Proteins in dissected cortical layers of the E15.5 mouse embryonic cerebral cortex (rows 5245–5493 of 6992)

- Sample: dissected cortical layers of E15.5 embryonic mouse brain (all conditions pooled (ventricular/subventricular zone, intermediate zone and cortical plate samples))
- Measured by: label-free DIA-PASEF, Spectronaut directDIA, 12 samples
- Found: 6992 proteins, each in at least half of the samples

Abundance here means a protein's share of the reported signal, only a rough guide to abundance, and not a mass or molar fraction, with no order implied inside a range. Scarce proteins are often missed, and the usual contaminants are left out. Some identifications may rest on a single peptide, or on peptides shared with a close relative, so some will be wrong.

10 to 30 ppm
- Abcb8 [Q9CXJ4]
- Acad11 [Q80XL6]
- Acbd5 [A0A2I3BRB9]
- Acot2 [Q9QYR9]
- Actr3b [Q641P0]
- Aff4 [Q9ESC8]
- Akap11 [E9Q777]
- Als2 [Q920R0]
- Alyref2 [Q9JJW6]
- Anapc16 [Q9CPV2]
- Angel2 [Q8K1C0]
- Ap3s2 [Q8BSZ2]
- Apba1 [B2RUJ5]
- Aplp2 [Q06335]
- Arhgap18 [Q8K0Q5]
- Arhgap39 [P59281]
- Arhgdib [Q61599]
- Arpc1b [Q9WV32]
- Ascc1 [Q9D8Z1]
- Atf2 [P16951]
- Aven [Q9D9K3]
- B3galnt1 [Q920V1]
- Bcap29 [Q61334]
- Bcat2 [O35855]
- Becn1 [O88597]
- Bms1 [Q6PGF5]
- Bsn [O88737]
- Bud23 [Q9CY21]
- C2cd2l [Q80X80]
- Cachd1 [Q6PDJ1]
- Cactin [Q9CS00]
- Calb1 [P12658]
- Camk2d [Q6PHZ2]
- Casp7 [P97864]
- Casp9 [Q8C3Q9]
- Castor2 [Q8CAB8]
- Cd9 [P40240]
- Cep131 [Q62036]
- Cep43 [Q66JX5]
- Chchd1 [Q9CQA6]
- Chga [P26339]
- Clp1 [Q99LI9]
- Cnot11 [Q9CWN7]
- Commd1 [Q8K4M5]
- Coprs [Q9CQ13]
- Coq4 [Q8BGB8]
- Coq8b [Q566J8]
- Cpt1c [Q8BGD5]
- Ctdnep1 [Q3TP92]
- Cth [Q8VCN5]
- Ctu1 [Q99J10]
- Dcun1d3 [Q8K0V2]
- Ddx25 [Q9QY15]
- Ddx59 [Q9DBN9]
- Dennd5a [Q6PAL8]
- Dmac1 [Q9CQ00]
- Dmac2l [Q9CRA7]
- Dmrta2 [A2A9A2]
- Dnaaf9 [Q7TT23]
- Dop1b [Q3UHQ6]
- DSCC1 [Q14AI0]
- Dusp23 [Q6NT99]
- Elmo1 [Q8BPU7]
- Elmod1 [Q3V1U8]
- Elovl2 [Q9JLJ4]
- Epb41l5 [Q8BGS1]
- Eral1 [Q9CZU4]
- Erlec1 [Q8VEH8]
- Eya3 [P97480]
- Fam120b [Q6RI63]
- Fam120c [Q8C3F2]
- Fam219a [A2ANP1]
- Fbxo3 [Q9DC63]
- Fbxw9 [F8VPX2]
- Fig4 [Q91WF7]
- Foxj3 [Q8BUR3]
- Ftsj1 [Q8CBC7]
- Fuca1 [Q99LJ1]
- Fzd1 [O70421]
- Gabarap [Q9DCD6]
- Gabrb3 [P63080]
- Gemin6 [Q9CX53]
- Gemin7 [Q9CWY4]
- Ggh [Q9Z0L8]
- Glmp [Q9JHJ3]
- Gmpr [Q9DCZ1]
- Golga4 [Q91VW5]
- Gpx8 [Q9D7B7]
- Gstk1 [Q9DCM2]
- Gtpbp2 [Q3UJK4]
- Haus3 [Q8QZX2]
- Haus6 [Q6NV99]
- Hsdl2 [Q2TPA8]
- Ift140 [E9PY46]
- Ift172 [Q6VH22]
- Ift81 [O35594]
- Igfbp7 [Q61581]
- Ing4 [Q8C0D7]
- Ints15 [Q8BGA7]
- Ip6k1 [Q6PD10]
- Itga5 [P11688]
- Kctd1 [E9Q6T9]
- Kdm2a [P59997]
- Kdm3a [Q6PCM1]
- Kif15 [Q6P9L6]
- Lats1 [Q8BYR2]
- Lrrc8b [Q5DU41]
- Lysmd2 [Q9D7V2]
- Magee1 [Q6PCZ4]
- Magi2 [Q9WVQ1]
- Magi3 [Q9EQJ9]
- Mapk8ip1 [Q9WVI9]
- Mboat2 [Q8R3I2]
- Med15 [Q924H2]
- Med21 [Q9CQ39]
- Med6 [Q921D4]
- Mettl21A [Q9CQL0]
- Mfge8 [P21956]
- Mindy3 [Q9CV28]
- Mios [Q8VE19]
- Mllt1 [Q9ERL0]
- Mllt3 [A2AM29]
- Mmtag2 [Q99LX5]
- Mnat1 [P51949]
- Mpdz [Q8VBX6]
- Mphosph8 [Q3TYA6]
- Msh3 [A0A087WQ16]
- Mtmr6 [Q8VE11]
- Myl9 [Q9CQ19]
- Nap1l5 [Q9JJF0]
- Nars2 [Q8BGV0]
- Nek6 [Q9ES70]
- Nfkb1 [P25799]
- Ngdn [Q9DB96]
- Ngfr [Q9Z0W1]
- Nol8 [Q3UHX0]
- Nrxn2 [E9Q7X7]
- Nsd3 [Q6P2L6]
- Nubpl [Q9CWD8]
- Nudt14 [Q9D142]
- Olfm2 [Q8BM13]
- Oplah [Q8K010]
- Orc3 [Q9JK30]
- Oscp1 [Q8BHW2]
- Oxnad1 [Q8VE38]
- P10404 MLV-related proviral Env polyprotein
- Pacsin1 [Q61644]
- Pam [P97467]
- Paxip1 [Q6NZQ4]
- Pdcd11 [Q6NS46]
- Pdk2 [Q9JK42]
- Pdrg1 [P59048]
- Pias4 [Q9JM05]
- Pigg [D3Z3Y1]
- Pja2 [Q80U04]
- Pkia [P63248]
- Plekha6 [Q7TQG1]
- Pole2 [O54956]
- Pomgnt1 [Q91X88]
- Pon2 [Q62086]
- Pou6f1 [Q07916]
- Ppcs [Q8VDG5]
- Ppp1r37 [Q8BKR5]
- Ppp6r2 [Q8R3Q2]
- Prmt8 [Q6PAK3]
- Prrt2 [E9PUL5]
- Prxl2b [Q9DB60]
- Ptdss1 [Q99LH2]
- Ptpro [E9Q612]
- Q9CYS6 Uncharacterized protein C2orf72 homolog
- Qtrt2 [B8ZXI1]
- Rab13 [Q9DD03]
- Rab9b [Q8BHH2]
- Rabepk [Q8VCH5]
- Ralgps1 [A2AR50]
- Reep3 [Q99KK1]
- Rgcc [Q9DBX1]
- Rgl2 [Q61193]
- Riox1 [Q9JJF3]
- Rnd2 [Q9QYM5]
- Rpgr [Q9R0X5]
- Rps19bp1 [Q8C6B9]
- Rps6kb2 [Q9Z1M4]
- Rrp8 [Q9DB85]
- Rtf2 [Q99K95]
- Sacs [Q9JLC8]
- Scap [Q6GQT6]
- Scg3 [P47867]
- Sdf2l1 [Q9ESP1]
- Sdr39u1 [Q5M8N4]
- Selenos [Q9BCZ4]
- Shank2 [Q80Z38]
- Shprh [Q7TPQ3]
- Shroom2 [A2ALU4]
- Sipa1l2 [Q80TE4]
- Sirt1 [Q923E4]
- Slc29a4 [Q8R139]
- Slc39a7 [Q31125]
- Slc49a4 [Q8BFQ6]
- Slc6a11 [P31650]
- Slc6a17 [Q8BJI1]
- Slfn9 [B1ARD6]
- Smcr8 [Q3UMB5]
- Smg7 [Q5RJH6]
- Snn [P61807]
- Snta1 [A2AKD7]
- Sowahc [Q8C0J6]
- Spc24 [Q9D083]
- Sptlc2 [P97363]
- St3gal1 [P54751]
- Strada [Q3UUJ4]
- Tab2 [Q99K90]
- Tada1 [Q99LM9]
- Taf6 [Q62311]
- Taf6l [Q8R2K4]
- Taf8 [Q9EQH4]
- Tdp2 [Q9JJX7]
- Tes [Q3ULB1]
- Timeless [Q9R1X4]
- Tmem161b [Q8C2L6]
- Tmem178b [A0A5F8MQ13]
- Tmem260 [Q8BMD6]
- Tmem41a [Q9D8U2]
- Tom1 [O88746]
- Tpcn1 [Q9EQJ0]
- Trim13 [Q9CYB0]
- Trip4 [Q9QXN3]
- Tspan14 [Q8QZY6]
- Tspyl4 [Q8VD63]
- Ube2s [Q921J4]
- Ubr1 [O70481]
- Uqcc1 [Q9CWU6]
- Use1 [Q9CQ56]
- Usp34 [Q6ZQ93]
- Uxt [Q9WTZ0]
- Vamp4 [O70480]
- Vat1l [Q80TB8]
- Vcam1 [P29533]
- Vps13c [Q8BX70]
- Wars2 [Q9CYK1]
- Wdr36 [Q3TA68]
- Wdr55 [Q9CX97]
- Wdr89 [Q9D0R9]
- Zbed5 [B2RPU8]
- Zfp871 [G5E905]
- Znf148 [Q61624]
- Znf511 [Q6P0X2]
- Znf608 [Q56A10]
- Znrf1 [Q91V17]